Ptgr2 (Prostaglandin reductase 2), Mus musculus (entries 1 to 163 of 327)

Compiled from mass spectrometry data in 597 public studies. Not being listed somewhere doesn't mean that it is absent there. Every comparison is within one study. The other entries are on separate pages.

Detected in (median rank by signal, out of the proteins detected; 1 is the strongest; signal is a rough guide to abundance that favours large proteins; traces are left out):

left ventricle  #500 of 4700 (6 studies, 410 to 750)
right ventricle  #520 of 4800 (4 studies, 460 to 580)
muscle-tendon junction  #440 of 3400 (1 study)
heart infarct border zone  #430 of 2900 (1 study)
brown adipose tissue  #500 of 3800 (12 studies, middle half 430 to 610)
right atrium  #660 of 5500 (2 studies, 590 to 740)
left atrium  #650 of 5300 (2 studies, 520 to 790)
kidney tubules  #730 of 6100 (2 studies, 610 to 850)
heart  #610 of 3400 (37 studies, middle half 500 to 720)
peritoneal macrophages  #890 of 6800 (1 study)
visceral adipose tissue  #880 of 6300 (2 studies, 880 to 890)
heart left ventricle  #600 of 2900 (7 studies, 460 to 1200)
subcutaneous adipose tissue  #920 of 6200 (2 studies, 900 to 930)
soleus muscle  #700 of 3500 (8 studies, middle half 590 to 860)
nucleus pulposus  #780 of 4300 (1 study)
gonadal adipose tissue  #960 of 6400 (1 study)
plantaris muscle  #210 of 300 (1 study)
sperm  #780 of 4200 (3 studies, 690 to 1300)
cardiomyocytes  #520 of 1800 (3 studies, 510 to 950)
kidney  #900 of 5100 (26 studies, middle half 740 to 1000)
urine  #460 of 1300 (2 studies, 350 to 570)
peripheral nerve  #720 of 2900 (1 study)
microglia  #1100 of 6000 (9 studies, middle half 800 to 1500)
spinal cord neural stem cells  #1000 of 5400 (1 study)
adipose tissue  #1100 of 6500 (1 study)
cultured microglia  #1200 of 7000 (1 study)
epididymal white adipose tissue  #990 of 4800 (5 studies, 840 to 1400)
mast cells  #1200 of 6600 (1 study)
nucleus accumbens  #1100 of 5400 (1 study)
muscle  #890 of 3500 (2 studies, 850 to 920)
rectus femoris muscle  #780 of 2700 (1 study)
lens fiber cells  #720 of 2300 (1 study)
liver  #1000 of 4600 (92 studies, middle half 900 to 1300)
intestine  #1200 of 6000 (4 studies, 660 to 1700)
Paneth cells (Mus musculus with Salmonella enterica)  #1000 of 4600 (1 study)
thalamus  #1500 of 8800 (1 study)
glomeruli  #1500 of 9700 (1 study)
glomerulus  #1100 of 5100 (4 studies, 1100 to 1600)
lung fibroblasts  #1300 of 7100 (1 study)
Hoxb8-derived macrophages  #1100 of 5100 (2 studies, 1000 to 1200)
subcutaneous white adipose tissue  #1200 of 6100 (3 studies, 1200 to 1300)
gastrocnemius muscle  #930 of 3400 (5 studies, 630 to 2300)
peritoneal mast cells  #1100 of 4700 (1 study)
tendon  #980 of 3600 (1 study)
Paneth cells  #1100 of 4600 (1 study)
gonadal white adipocytes  #1500 of 7600 (1 study)
extensor digitorum longus muscle  #1000 of 3400 (2 studies, 920 to 1100)
reticulocytes  #780 of 2000 (1 study)
blood myeloid cells  #1400 of 6000 (1 study)
IMG microglial cells  #1600 of 7700 (2 studies, 1500 to 1700)
thoracic aorta  #1600 of 7900 (1 study)
forebrain  #1600 of 7600 (1 study)
skeletal muscle  #1100 of 3500 (14 studies, middle half 950 to 1200)
hepatocytes  #1100 of 3900 (5 studies, 690 to 3600)
pancreas  #1600 of 7000 (3 studies, 1500 to 1900)
primary hepatocytes  #1300 of 4900 (2 studies, 1100 to 1600)
BV-2 cells  #1500 of 6000 (3 studies, 990 to 2900)
sciatic nerve  #1400 of 5500 (6 studies, 810 to 1900)
testis  #1400 of 5500 (8 studies, middle half 1300 to 1800)
muscle stem cells  #1500 of 5900 (2 studies, 1300 to 1700)
B16 cells  #1500 of 5600 (1 study)
lung  #1500 of 5700 (18 studies, middle half 1200 to 2100)
corpus callosum  #1400 of 5100 (2 studies, 1300 to 1500)
skin fibroblasts  #1500 of 5400 (1 study)
blood plasma  #980 of 2400 (1 study)
reprogrammed hepatocytes  #1200 of 3800 (1 study)
pancreatic islets  #1500 of 5900 (5 studies, 1300 to 2600)
C2C12 cells  #1700 of 7200 (1 study)
oocytes  #1400 of 4700 (2 studies, 850 to 1900)
kidney glomerulus  #1900 of 8800 (1 study)
pancreatic cancer organoids  #1500 of 5100 (1 study)
hippocampal graft (Homo sapiens with Mus musculus)  #1800 of 7600 (1 study)
kidney (Mus musculus with Mouse kidney parvovirus)  #980 of 2100 (1 study)
spinal cord  #1200 of 3400 (4 studies, 1000 to 2100)
cardiac outflow tract  #1700 of 6200 (1 study)
large intestine  #1900 of 7300 (1 study)
cerebrospinal fluid  #960 of 1900 (3 studies, 790 to 1000)
kidney cortex  #910 of 1700 (2 studies, 620 to 1200)
jejunum  #1600 of 5400 (3 studies, 980 to 1800)
mini-oocytes  #1700 of 6000 (1 study)
cecum  #1400 of 4200 (1 study)
preMegE bone marrow progenitors  #1400 of 4200 (1 study)
MH22a cells  #1800 of 6300 (1 study)
bone marrow  #1900 of 7600 (2 studies, 1500 to 2400)
ovary  #1900 of 6900 (2 studies, 1700 to 2000)
granulosa cells  #1300 of 3200 (1 study)
femur  #1800 of 6200 (1 study)
quadriceps muscle  #1300 of 3100 (3 studies, 840 to 1500)
podocytes  #1700 of 5500 (2 studies, 1500 to 1800)
marginal zone B cells  #1600 of 4900 (1 study)
splenic marginal zone B cells  #1600 of 4900 (1 study)
lung tumor  #1700 of 5500 (1 study)
leukemia stem cells  #1800 of 6100 (2 studies)
spleen B cells  #1800 of 5900 (2 studies, 1600 to 2000)
small intestine  #1800 of 6000 (2 studies, 1500 to 2100)
preCFU-E bone marrow progenitors  #1500 of 4400 (1 study)
spleen  #1900 of 6600 (11 studies, middle half 1500 to 2000)
cerebellum  #1700 of 5500 (9 studies, middle half 1600 to 1900)
pancreatic epithelial cells  #1700 of 5400 (1 study)
diaphragm  #1800 of 6100 (1 study)
peritoneal exudate cells  #1600 of 4700 (1 study)
back skin  #1400 of 3600 (1 study)
brain  #1800 of 5600 (37 studies, middle half 1500 to 2400)
flexor digitorum brevis muscle  #980 of 1700 (1 study)
midbrain  #1700 of 5100 (1 study)
cancer-associated fibroblasts  #1800 of 5500 (1 study)
cortex  #1600 of 4200 (3 studies, 1500 to 1900)
prostate  #1400 of 3100 (2 studies, 1200 to 1500)
submandibular gland  #1500 of 3900 (1 study)
stomach  #2200 of 7700 (3 studies, 1100 to 2200)
calvarial osteoblasts  #1700 of 4800 (1 study)
cerebral cortex  #2000 of 6300 (11 studies, middle half 1800 to 2500)
aorta  #1500 of 3600 (3 studies, 1300 to 1600)
thymus  #2200 of 7900 (2 studies, 2100 to 2400)
pelvis  #2000 of 6100 (1 study)
forearm bone  #2000 of 6400 (1 study)
kidney abscess (Mus musculus with Staphylococcus aureus)  #1200 of 2100 (1 study)
3T3-L1 adipocytes  #1200 of 2200 (1 study)
splenic red pulp macrophages  #2000 of 6400 (1 study)
retina  #1700 of 4500 (11 studies, middle half 1500 to 2200)
bone marrow-derived macrophages  #2000 of 6200 (7 studies, 1400 to 3400)
tibialis anterior muscle  #1300 of 2500 (2 studies)
cortico-hippocampal neurons  #1600 of 3800 (1 study)
paw skin  #2200 of 6900 (2 studies, 2000 to 2400)
preosteoclasts  #1900 of 5600 (1 study)
distal colon  #2000 of 6000 (1 study)
immortalized macrophages  #1800 of 4900 (1 study)
renal proximal tubule cells  #1200 of 2000 (1 study)
intestinal organoids  #1800 of 4600 (3 studies, 1300 to 3100)
tenocytes  #2100 of 6200 (1 study)
hypothalamus  #2100 of 6200 (6 studies, 920 to 3900)
iKras PDAC cells  #1900 of 5100 (1 study)
cortical astrocytes  #2200 of 6500 (1 study)
astrocytes  #2200 of 6800 (2 studies, 700 to 3700)
proximal colon  #2100 of 5900 (1 study)
colon  #1600 of 3700 (10 studies, middle half 1200 to 1700)
sublingual gland  #1700 of 3900 (1 study)
blood basophils  #1600 of 3700 (1 study)
activated B cells  #2400 of 7800 (2 studies, 1800 to 3000)
neural retina  #2200 of 6200 (2 studies, 1900 to 2500)
brainstem  #2000 of 5000 (2 studies, 1800 to 2100)
naive CD4+ T cells  #1800 of 4200 (2 studies, 1400 to 2200)
CD8+ T cells  #2400 of 7100 (7 studies, 1400 to 4600)
prefrontal cortex  #2100 of 5600 (4 studies, 1800 to 2400)
γδT17 cells  #2200 of 6100 (1 study)
lens  #1600 of 3100 (2 studies, 1500 to 1700)
MII oocytes  #2100 of 5200 (2 studies, 1900 to 2200)
neuroblastoma tumor  #2600 of 8200 (2 studies, 2600 to 2700)
natural killer cells  #2000 of 4600 (2 studies, 1400 to 2600)
full-grown oocytes  #1800 of 3800 (2 studies, 1600 to 2000)
alveolar type 2 cells  #1800 of 3700 (1 study)
dorsal root ganglion  #2600 of 7900 (3 studies, 2100 to 3200)
AML cells  #2200 of 5600 (1 study)
cortical cultures  #1900 of 4200 (1 study)
striatum  #2300 of 5700 (7 studies, 1200 to 3800)
BMA3.1A7 cells  #2300 of 5500 (1 study)
primary myoblasts  #2300 of 6000 (1 study)
synovial fluid cells  #1700 of 3100 (1 study)
hippocampus  #2100 of 4900 (29 studies, middle half 1600 to 2400)
LM3 cells  #2300 of 5800 (1 study)
round spermatids  #2400 of 6100 (2 studies, 1900 to 2800)
B cells  #2400 of 6000 (3 studies, 2000 to 3600)
frontal cortex  #2300 of 5400 (2 studies, 2100 to 2400)